== Isoleucyl-aspartate ==

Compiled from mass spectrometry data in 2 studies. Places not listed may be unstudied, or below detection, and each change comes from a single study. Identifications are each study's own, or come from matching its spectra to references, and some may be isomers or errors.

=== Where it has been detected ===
* mother bulb (Corydalis yanhusuo)	1 study
* son bulb (Corydalis yanhusuo)	1 study
* fruit (Eriobotrya japonica)	1 study